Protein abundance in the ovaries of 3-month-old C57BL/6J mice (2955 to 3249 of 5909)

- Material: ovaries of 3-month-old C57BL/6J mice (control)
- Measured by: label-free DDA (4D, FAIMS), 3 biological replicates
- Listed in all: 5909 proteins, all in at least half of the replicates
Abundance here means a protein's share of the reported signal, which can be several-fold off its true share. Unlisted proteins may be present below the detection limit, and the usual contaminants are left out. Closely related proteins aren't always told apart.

| symbol | protein | abundance (ppm) |
| --- | --- | --- |
| Plbd1 | Phospholipase B-like 1 | 29 |
| Gpaa1 | GPI-anchor transamidase component GPAA1 | 29 |
| Fip1l1 | Pre-mRNA 3'-end-processing factor FIP1 | 29 |
| Ikbip | Inhibitor of nuclear factor kappa-B kinase-interacting protein | 29 |
| Araf | Serine/threonine-protein kinase A-Raf | 29 |
| Armc1 | Armadillo repeat-containing protein 1 | 29 |
| Dysf | Dysferlin | 29 |
| Acy1 | Aminoacylase-1 | 29 |
| Scaf8 | SR-related and CTD-associated factor 8 | 29 |
| Zfr | Zinc finger RNA-binding protein | 29 |
| Timm9 | Mitochondrial import inner membrane translocase subunit Tim9 | 29 |
| Anxa8 | Annexin A8 | 29 |
| Sema4b | Semaphorin-4B | 29 |
| Tmco1 | Calcium load-activated calcium channel | 29 |
| Nup188 | Nucleoporin NUP188 | 29 |
| Zzef1 | Zinc finger ZZ-type and EF-hand domain-containing protein 1 | 29 |
| Gmppa | Mannose-1-phosphate guanylyltransferase regulatory subunit alpha | 29 |
| Comtd1 | Catechol O-methyltransferase domain-containing protein 1 | 29 |
| Thbs4 | Thrombospondin-4 | 29 |
| Lamtor3 | Ragulator complex protein LAMTOR3 | 29 |
| Vasp | Vasodilator-stimulated phosphoprotein | 29 |
| Cbfb | Core-binding factor subunit beta | 29 |
| Erbin | Erbin | 28 |
| Mrpl37 | Large ribosomal subunit protein mL37 | 28 |
| Mrpl19 | Large ribosomal subunit protein bL19m | 28 |
| Cisd3 | CDGSH iron-sulfur domain-containing protein 3, mitochondrial | 28 |
| Polr2e | DNA-directed RNA polymerases I, II, and III subunit RPABC1 | 28 |
| Yy1 | Transcriptional repressor protein YY1 | 28 |
| Rnf181 | E3 ubiquitin-protein ligase RNF181 | 28 |
| Slc25a23 | Mitochondrial adenyl nucleotide antiporter SLC25A23 | 28 |
| Tsc22d1 | TSC22 domain family protein 1 | 28 |
| Ppat | Amidophosphoribosyltransferase | 28 |
| Lemd2 | LEM domain-containing protein 2 | 28 |
| Sltm | SAFB-like transcription modulator | 28 |
| Smarcd1 | SWI/SNF-related matrix-associated actin-dependent regulator of chromatin subfamily D member 1 | 28 |
| Gpsm1 | G-protein-signaling modulator 1 | 28 |
| Cdk5 | Cyclin-dependent kinase 5 | 28 |
| Nt5c2 | Cytosolic purine 5'-nucleotidase | 28 |
| Stard5 | StAR-related lipid transfer protein 5 | 28 |
| Ogfr | Opioid growth factor receptor | 28 |
| Rab12 | Ras-related protein Rab-12 | 28 |
| Pdgfra | Platelet-derived growth factor receptor alpha | 28 |
| Tor1aip2 | Torsin-1A-interacting protein 2 | 28 |
| Ebna1bp2 | Probable rRNA-processing protein EBP2 | 28 |
| Cpn2 | Carboxypeptidase N subunit 2 | 28 |
| Babam2 | BRISC and BRCA1-A complex member 2 | 28 |
| Tollip | Toll-interacting protein | 28 |
| Bles03 | UPF0696 protein C11orf68 homolog | 28 |
| Sypl1 | Synaptophysin-like protein 1 | 28 |
| Pus7 | Pseudouridylate synthase 7 homolog | 28 |
| Rab34 | Ras-related protein Rab-34 | 28 |
| Mboat2 | Membrane-bound glycerophospholipid O-acyltransferase 2 | 28 |
| Pofut1 | GDP-fucose protein O-fucosyltransferase 1 | 28 |
| Ctdp1 | RNA polymerase II subunit A C-terminal domain phosphatase | 28 |
| Ergic3 | Endoplasmic reticulum-Golgi intermediate compartment protein 3 | 28 |
| Daam1 | Disheveled-associated activator of morphogenesis 1 | 28 |
| Cers2 | Ceramide synthase 2 | 28 |
| Mycbp | c-Myc-binding protein | 28 |
| Rer1 | Protein RER1 | 28 |
| F12 | Coagulation factor XII | 28 |
| Cybc1 | Cytochrome b-245 chaperone 1 | 28 |
| Pam16 | Mitochondrial import inner membrane translocase subunit TIM16 | 28 |
| Pde4dip | Myomegalin | 28 |
| Armc10 | Armadillo repeat-containing protein 10 | 27 |
| Prkag1 | 5'-AMP-activated protein kinase subunit gamma-1 | 27 |
| Xrcc1 | DNA repair protein XRCC1 | 27 |
| Guk1 | Guanylate kinase | 27 |
| Mt-Cyb | Cytochrome b | 27 |
| Gltp | Glycolipid transfer protein | 27 |
| Itm2b | Integral membrane protein 2B | 27 |
| Dpm3 | Dolichol-phosphate mannosyltransferase subunit 3 | 27 |
| Ppan | Suppressor of SWI4 1 homolog | 27 |
| Nop14 | Nucleolar protein 14 | 27 |
| Ccdc90b | Coiled-coil domain-containing protein 90B, mitochondrial | 27 |
| Pfdn1 | Prefoldin subunit 1 | 27 |
| Sardh | Sarcosine dehydrogenase, mitochondrial | 27 |
| Cnot3 | CCR4-NOT transcription complex subunit 3 | 27 |
| Ankle2 | Ankyrin repeat and LEM domain-containing protein 2 | 27 |
| Tmlhe | Trimethyllysine dioxygenase, mitochondrial | 27 |
| Wdr11 | WD repeat-containing protein 11 | 27 |
| Oxa1l | Mitochondrial inner membrane protein OXA1L | 27 |
| Serhl | Serine hydrolase-like protein | 27 |
| Eri3 | ERI1 exoribonuclease 3 | 27 |
| Cwc22 | Pre-mRNA-splicing factor CWC22 homolog | 27 |
| Plxdc2 | Plexin domain-containing protein 2 | 27 |
| Map2k4 | Dual specificity mitogen-activated protein kinase kinase 4 | 27 |
| Agt | Angiotensinogen | 27 |
| Phf6 | PHD finger protein 6 | 27 |
| Vti1b | Vesicle transport through interaction with t-SNAREs homolog 1B | 27 |
| Zswim8 | Zinc finger SWIM domain-containing protein 8 | 27 |
| Lgalsl | Galectin-related protein | 27 |
| Gnl3 | Guanine nucleotide-binding protein-like 3 | 27 |
| Amfr | E3 ubiquitin-protein ligase AMFR | 27 |
| Yme1l1 | ATP-dependent zinc metalloprotease YME1L1 | 27 |
| Tasor | Protein TASOR | 27 |
| Mrto4 | mRNA turnover protein 4 homolog | 27 |
| Psmb8 | Proteasome subunit beta type-8 | 27 |
| Efhd1 | EF-hand domain-containing protein D1 | 27 |
| Ctc1 | CST complex subunit CTC1 | 27 |
| Trmt2a | tRNA (uracil-5-)-methyltransferase homolog A | 27 |
| Mxra7 | Matrix-remodeling-associated protein 7 | 27 |
| Colec12 | Collectin-12 | 27 |
| Ppme1 | Protein phosphatase methylesterase 1 | 27 |
| Ccdc25 | Coiled-coil domain-containing protein 25 | 27 |
| Sqstm1 | Sequestosome-1 | 27 |
| Cdk4 | Cyclin-dependent kinase 4 | 27 |
| Dpp8 | Dipeptidyl peptidase 8 | 27 |
| Rras2 | Ras-related protein R-Ras2 | 27 |
| Ncapd2 | Condensin complex subunit 1 | 27 |
| Impdh1 | Inosine-5'-monophosphate dehydrogenase 1 | 27 |
| Ppp2r5c | Serine/threonine-protein phosphatase 2A 56 kDa regulatory subunit gamma isoform | 27 |
| Anapc4 | Anaphase-promoting complex subunit 4 | 27 |
| Naprt | Nicotinate phosphoribosyltransferase | 27 |
| Rcor1 | REST corepressor 1 | 27 |
| Atg7 | Ubiquitin-like modifier-activating enzyme ATG7 | 27 |
| Eng | Endoglin | 26 |
| Scd2 | Stearoyl-CoA desaturase 2 | 26 |
| Nrm | Nurim | 26 |
| Pir | Pirin | 26 |
| Rida | 2-iminobutanoate/2-iminopropanoate deaminase | 26 |
| Akt1 | RAC-alpha serine/threonine-protein kinase | 26 |
| Galnt2 | Polypeptide N-acetylgalactosaminyltransferase 2 | 26 |
| Larp7 | La-related protein 7 | 26 |
| Sh3glb2 | Endophilin-B2 | 26 |
| Bcl2l13 | Bcl-2-like protein 13 | 26 |
| Lipg | Endothelial lipase | 26 |
| Rbfox2 | RNA binding protein fox-1 homolog 2 | 26 |
| Luc7l | Putative RNA-binding protein Luc7-like 1 | 26 |
| Rfc5 | Replication factor C subunit 5 | 26 |
| Hddc2 | 5'-deoxynucleotidase HDDC2 | 26 |
| Scly | Selenocysteine lyase | 26 |
| Polr2h | DNA-directed RNA polymerases I, II, and III subunit RPABC3 | 26 |
| Tsc22d4 | TSC22 domain family protein 4 | 26 |
| Cog2 | Conserved oligomeric Golgi complex subunit 2 | 26 |
| Tpst2 | Protein-tyrosine sulfotransferase 2 | 26 |
| Vps28 | Vacuolar protein sorting-associated protein 28 homolog | 26 |
| Timm10 | Mitochondrial import inner membrane translocase subunit Tim10 | 26 |
| Ndufs4 | NADH dehydrogenase [ubiquinone] iron-sulfur protein 4, mitochondrial | 26 |
| Fcgr2 | Low affinity immunoglobulin gamma Fc region receptor II | 26 |
| Pecam1 | Platelet endothelial cell adhesion molecule | 26 |
| Gcc2 | GRIP and coiled-coil domain-containing protein 2 | 26 |
| Tmed1 | Transmembrane emp24 domain-containing protein 1 | 26 |
| Galnt7 | N-acetylgalactosaminyltransferase 7 | 26 |
| Sp100 | Nuclear autoantigen Sp-100 | 26 |
| Mtfr1l | Mitochondrial fission regulator 1-like | 26 |
| Pqbp1 | Polyglutamine-binding protein 1 | 26 |
| Bysl | Bystin | 25 |
| Stxbp1 | Syntaxin-binding protein 1 | 25 |
| Urb1 | Nucleolar pre-ribosomal-associated protein 1 | 25 |
| Asns | Asparagine synthetase [glutamine-hydrolyzing] | 25 |
| Icam1 | Intercellular adhesion molecule 1 | 25 |
| Rbp4 | Retinol-binding protein 4 | 25 |
| Nrp1 | Neuropilin-1 | 25 |
| Napg | Gamma-soluble NSF attachment protein | 25 |
| Shtn1 | Shootin-1 | 25 |
| Tars2 | Threonine--tRNA ligase, mitochondrial | 25 |
| Nfkb2 | Nuclear factor NF-kappa-B p100 subunit | 25 |
| Ptrh2 | Peptidyl-tRNA hydrolase 2, mitochondrial | 25 |
| Actr10 | Actin-related protein 10 | 25 |
| Nab2 | NGFI-A-binding protein 2 | 25 |
| Hmox1 | Heme oxygenase 1 | 25 |
| Nudt9 | ADP-ribose pyrophosphatase, mitochondrial | 25 |
| Gucy1a1 | Guanylate cyclase soluble subunit alpha-1 | 25 |
| Psph | Phosphoserine phosphatase | 25 |
| Ppp1r12c | Protein phosphatase 1 regulatory subunit 12C | 25 |
| Tex10 | Testis-expressed protein 10 | 25 |
| Btd | Biotinidase | 25 |
| Cfap20 | Cilia- and flagella-associated protein 20 | 25 |
| Vps36 | Vacuolar protein-sorting-associated protein 36 | 25 |
| Homer3 | Homer protein homolog 3 | 25 |
| Wls | Protein wntless homolog | 25 |
| Cc2d1b | Coiled-coil and C2 domain-containing protein 1B | 25 |
| Ppcs | Phosphopantothenate--cysteine ligase | 25 |
| Oard1 | ADP-ribose glycohydrolase OARD1 | 25 |
| Rala | Ras-related protein Ral-A | 25 |
| Inpp1 | Inositol polyphosphate 1-phosphatase | 25 |
| Map2k3 | Dual specificity mitogen-activated protein kinase kinase 3 | 25 |
| Rfc4 | Replication factor C subunit 4 | 25 |
| Rab11fip5 | Rab11 family-interacting protein 5 | 25 |
| Cdh5 | Cadherin-5 | 25 |
| Mapkapk2 | MAP kinase-activated protein kinase 2 | 25 |
| Spag7 | Sperm-associated antigen 7 | 25 |
| Zc3hc1 | Zinc finger C3HC-type protein 1 | 25 |
| Ints5 | Integrator complex subunit 5 | 25 |
| Ptprg | Receptor-type tyrosine-protein phosphatase gamma | 25 |
| Vamp8 | Vesicle-associated membrane protein 8 | 25 |
| Lmf1 | Lipase maturation factor 1 | 25 |
| Ldlr | Low-density lipoprotein receptor | 25 |
| Ccnk | Cyclin-K | 25 |
| Slc7a8 | Large neutral amino acids transporter small subunit 2 | 25 |
| Psmb10 | Proteasome subunit beta type-10 | 25 |
| Mcmbp | Mini-chromosome maintenance complex-binding protein | 25 |
| Chmp1b1 | Charged multivesicular body protein 1B1 | 25 |
| Rbbp5 | Retinoblastoma-binding protein 5 | 25 |
| Ilvbl | 2-hydroxyacyl-CoA lyase 2 | 25 |
| Fxyd1 | Phospholemman | 25 |
| Hdac3 | Histone deacetylase 3 | 25 |
| Ndufaf1 | Complex I intermediate-associated protein 30, mitochondrial | 25 |
| Mbl2 | Mannose-binding protein C | 25 |
| Rpia | Ribose-5-phosphate isomerase | 25 |
| Pigk | GPI-anchor transamidase | 24 |
| Vcpip1 | Deubiquitinating protein VCPIP1 | 24 |
| Mpc2 | Mitochondrial pyruvate carrier 2 | 24 |
| Cpped1 | Serine/threonine-protein phosphatase CPPED1 | 24 |
| Ap3s1 | AP-3 complex subunit sigma-1 | 24 |
| Cand2 | Cullin-associated NEDD8-dissociated protein 2 | 24 |
| Ddx49 | Probable ATP-dependent RNA helicase DDX49 | 24 |
| Scrn1 | Secernin-1 | 24 |
| Ppif | Peptidyl-prolyl cis-trans isomerase F, mitochondrial | 24 |
| Steap3 | Metalloreductase STEAP3 | 24 |
| Arpin | Arpin | 24 |
| Commd9 | COMM domain-containing protein 9 | 24 |
| Mix23 | Protein MIX23 | 24 |
| Fmnl2 | Formin-like protein 2 | 24 |
| Trip6 | Thyroid receptor-interacting protein 6 | 24 |
| Mrpl45 | Large ribosomal subunit protein mL45 | 24 |
| Mpc1 | Mitochondrial pyruvate carrier 1 | 24 |
| Ppp4r1 | Serine/threonine-protein phosphatase 4 regulatory subunit 1 | 24 |
| Golph3 | Golgi phosphoprotein 3 | 24 |
| Fto | Alpha-ketoglutarate-dependent dioxygenase FTO | 24 |
| Coa7 | Cytochrome c oxidase assembly factor 7 | 24 |
| Pwp1 | Periodic tryptophan protein 1 homolog | 24 |
| Pts | 6-pyruvoyl tetrahydrobiopterin synthase | 24 |
| Pogz | Pogo transposable element with ZNF domain | 24 |
| Exosc8 | Exosome complex component RRP43 | 24 |
| Fut8 | Alpha-(1,6)-fucosyltransferase | 24 |
| Igbp1 | Immunoglobulin-binding protein 1 | 24 |
| Myo1f | Unconventional myosin-If | 24 |
| Ngp | Neutrophilic granule protein | 24 |
| Adh7 | All-trans-retinol dehydrogenase [NAD(+)] ADH7 | 24 |
| Fam50a | Protein FAM50A | 24 |
| Rbck1 | RanBP-type and C3HC4-type zinc finger-containing protein 1 | 24 |
| Hdac6 | Protein deacetylase HDAC6 | 24 |
| Matn2 | Matrilin-2 | 24 |
| Mms19 | MMS19 nucleotide excision repair protein homolog | 24 |
| Ngly1 | Peptide-N(4)-(N-acetyl-beta-glucosaminyl)asparagine amidase | 24 |
| Zc3h11a | Zinc finger CCCH domain-containing protein 11A | 24 |
| Ralgapb | Ral GTPase-activating protein subunit beta | 24 |
| Inf2 | Inverted formin-2 | 24 |
| Agfg1 | Arf-GAP domain and FG repeat-containing protein 1 | 24 |
| Dgkz | Diacylglycerol kinase zeta | 24 |
| Usp8 | Ubiquitin carboxyl-terminal hydrolase 8 | 24 |
| Mcu | Calcium uniporter protein, mitochondrial | 24 |
| Pip5k1a | Phosphatidylinositol 4-phosphate 5-kinase type-1 alpha | 24 |
| Pkn1 | Serine/threonine-protein kinase N1 | 24 |
| Exosc6 | Exosome complex component MTR3 | 23 |
| RO60 | RNA-binding protein Ro60 | 23 |
| Wdr70 | WD repeat-containing protein 70 | 23 |
| Gga1 | ADP-ribosylation factor-binding protein GGA1 | 23 |
| Tns2 | Tensin-2 | 23 |
| Amh | Muellerian-inhibiting factor | 23 |
| Dnajc2 | DnaJ homolog subfamily C member 2 | 23 |
| Msrb2 | Methionine-R-sulfoxide reductase B2, mitochondrial | 23 |
| Fam210a | Protein FAM210A | 23 |
| Gys1 | Glycogen [starch] synthase, muscle | 23 |
| Vps4a | Vacuolar protein sorting-associated protein 4A | 23 |
| Rab9a | Ras-related protein Rab-9A | 23 |
| Map4k5 | Mitogen-activated protein kinase kinase kinase kinase 5 | 23 |
| Stat6 | Signal transducer and transcription activator 6 | 23 |
| Nup210 | Nuclear pore membrane glycoprotein 210 | 23 |
| Arrb1 | Beta-arrestin-1 | 23 |
| Siae | Sialate O-acetylesterase | 23 |
| Spg21 | Maspardin | 23 |
| Afap1 | Actin filament-associated protein 1 | 23 |
| Q8C5K5 | Uncharacterized protein CXorf38 homolog | 23 |
| Bax | Apoptosis regulator BAX | 23 |
| Pcif1 | mRNA (2'-O-methyladenosine-N(6)-)-methyltransferase | 23 |
| Aldoc | Fructose-bisphosphate aldolase C | 23 |
| Gstm7 | Glutathione S-transferase Mu 7 | 23 |
| Smap1 | Stromal membrane-associated protein 1 | 23 |
| Cggbp1 | CGG triplet repeat-binding protein 1 | 23 |
| Ddrgk1 | DDRGK domain-containing protein 1 | 23 |
| Pip4k2c | Phosphatidylinositol 5-phosphate 4-kinase type-2 gamma | 23 |
| Trio | Triple functional domain protein | 23 |
| Sbf1 | Myotubularin-related protein 5 | 23 |
| Fzd1 | Frizzled-1 | 23 |
| Ppt2 | Lysosomal thioesterase PPT2 | 23 |
| Eif2b2 | Translation initiation factor eIF2B subunit beta | 23 |
| Dcaf7 | DDB1- and CUL4-associated factor 7 | 23 |
| Abcg2 | Broad substrate specificity ATP-binding cassette transporter ABCG2 | 23 |
| Rptor | Regulatory-associated protein of mTOR | 23 |
| Ndrg3 | Protein NDRG3 | 23 |
| Xrn1 | 5'-3' exoribonuclease 1 | 23 |
| Tap2 | Antigen peptide transporter 2 | 23 |
| H2-K1 | H-2 class I histocompatibility antigen, K-B alpha chain | 23 |
| Galm | Galactose mutarotase | 23 |
| Uqcc1 | Ubiquinol-cytochrome c reductase complex assembly factor 1 | 23 |
| P01797 | Ig heavy chain V-III region U61 | 23 |
| Pgm2l1 | Glucose 1,6-bisphosphate synthase | 23 |
| Ppp3r1 | Calcineurin subunit B type 1 | 23 |
| Ciapin1 | Anamorsin | 23 |
| Ak4 | Adenylate kinase 4, mitochondrial | 23 |
| Brix1 | Ribosome biogenesis protein BRX1 homolog | 23 |
| Nrbp1 | Nuclear receptor-binding protein | 23 |
| Ppp2r5e | Serine/threonine-protein phosphatase 2A 56 kDa regulatory subunit epsilon isoform | 22 |